gsr-1 – Glutathione reductase, mitochondrial, Caenorhabditis elegans

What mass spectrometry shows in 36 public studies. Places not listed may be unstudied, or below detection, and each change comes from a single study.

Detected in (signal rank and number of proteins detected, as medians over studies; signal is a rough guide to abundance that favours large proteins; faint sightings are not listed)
* embryo	#160 of 1900 (1 study)
* whole body	#290 of 4700 (11 studies, middle half 210 to 460)
* young adult	#320 of 3000 (4 studies, 97 to 780)
* L4 larva	#370 of 3800 (2 studies, 320 to 410)
* whole organism	#380 of 4100 (6 studies, 180 to 540)
* whole animal	#410 of 4300 (5 studies, 82 to 700)
* larva	#420 of 3300 (1 study)
* dauer larva	#410 of 3100 (1 study)
* gonad	#410 of 2500 (1 study)
* whole body (Caenorhabditis elegans with Salmonella enterica)	#170 of 320 (1 study)
* gravid adult	#590 of 3400 (1 study)
* whole worm	#410 of 1400 (1 study)
* germline	#290 of 720 (1 study)
* intestine	#570 of 2100 (1 study)
* adult worm	#610 of 2100 (1 study)

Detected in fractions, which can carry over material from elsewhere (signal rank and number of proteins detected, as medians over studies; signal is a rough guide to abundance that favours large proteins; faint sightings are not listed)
* whole-animal lysate, soluble fraction	#180 of 4000 (1 study)
* whole animal, insoluble fraction	#470 of 3900 (1 study)
* L4 larva, mitochondria	#1200 of 5900 (1 study)

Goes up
* added Sip1 vs no added chaperone, in insoluble fraction of lysate from non-synchronized hsp-17 deletion Caenorhabditis elegans heated at 37 °C: 3.4-fold (n=4)
* day 5 vs day 1 of adulthood, wild type, in whole adult C. elegans worms: 1.6-fold (n=4)
* daf-2(e1370) vs wild type, both at day 15 of adulthood, in whole adult C. elegans worms: 1.6-fold (n=4)

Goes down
* adult day 10 vs adult day 5, in single whole adult Caenorhabditis elegans worms: 1.5-fold (n=10)
* added Hsp16.2 vs no added chaperone, in insoluble fraction of lysate from non-synchronized hsp-17 deletion Caenorhabditis elegans heated at 37 °C: 2.3-fold (n=4)

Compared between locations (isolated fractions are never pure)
* gonad vs intestine, in Caenorhabditis elegans: 5.7-fold higher (n=3)